## CAP1 (Adenylyl cyclase-associated protein 1) in Bos taurus

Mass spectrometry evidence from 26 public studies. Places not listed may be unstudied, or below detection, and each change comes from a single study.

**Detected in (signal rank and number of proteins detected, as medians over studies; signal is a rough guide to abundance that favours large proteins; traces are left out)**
granulosa cells: no. 210 of 4100 (1 study)
kidney: no. 270 of 5200 (1 study)
arcuate nucleus: no. 250 of 4300 (1 study)
cerebral cortex: no. 150 of 1200 (1 study)
myoblasts: no. 310 of 4800 (1 study)
MDBK cells: no. 260 of 3100 (1 study)
rumen epithelium: no. 270 of 3000 (1 study)
endometrial epithelial cells: no. 210 of 1700 (1 study)
corpus luteum: no. 220 of 1700 (1 study)
anterior pituitary: no. 320 of 3800 (1 study)
MDBK cells (Bos taurus with Caprine alphaherpesvirus 1): no. 310 of 3100 (1 study)
oocytes: no. 180 of 840 (1 study)
vitreous humor: no. 220 of 1200 (1 study)
blastocyst: no. 300 of 2200 (2 studies, 180 to 420)
blood serum: no. 130 of 400 (1 study)
testis: no. 440 of 4400 (1 study)
submandibular gland: no. 450 of 3100 (1 study)
milk: no. 180 of 410 (1 study)
cumulus cells: no. 480 of 2100 (1 study)
milk (Bos mutus with Bos taurus): no. 250 of 410 (1 study)
8-12 cell embryo: no. 970 of 1600 (1 study)
embryo: no. 1200 of 1700 (1 study)

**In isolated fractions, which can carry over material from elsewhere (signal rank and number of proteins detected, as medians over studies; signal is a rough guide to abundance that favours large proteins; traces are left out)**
uterine fluid, extracellular vesicles: no. 160 of 2100 (1 study)
BL20 cells, extracellular vesicles (Bos taurus with Theileria annulata): no. 130 of 810 (1 study)
vitreous humor, extracellular vesicles: no. 160 of 970 (1 study)
fetal bovine serum, small extracellular vesicles: no. 150 of 800 (1 study)
lens cortex, soluble fraction: no. 180 of 710 (1 study)
oviduct, decellularized extracellular matrix: no. 400 of 2500 (1 study)
ovarian medulla, decellularized extracellular matrix: no. 420 of 2200 (1 study)
lens cortex, insoluble fraction: no. 320 of 1200 (1 study)
endometrium, decellularized extracellular matrix: no. 440 of 1900 (1 study)
rod outer segments, membranes: no. 630 of 2900 (1 study)

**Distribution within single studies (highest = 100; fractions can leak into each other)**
blastocyst 100, 8-12 cell embryo 26, 4-6 cell embryo 20

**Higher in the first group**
estrous cycle day >18 vs day 13-17 (regression) — corpus luteum of German Fleckvieh dairy cows — 1.8x (n=8)
heat inactivation after EV depletion vs no heat inactivation — small extracellular vesicles isolated by ultracentrifugation from foetal bovine serum — 3x (n=3)
heat inactivation after EV depletion vs heat inactivation before EV depletion — small extracellular vesicles isolated by ultracentrifugation from foetal bovine serum — 2x (n=3)

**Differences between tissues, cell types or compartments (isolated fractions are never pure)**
ovarian cortex vs ovarian medulla — Bos taurus decellularized extracellular matrix — 1.6x lower (n=10)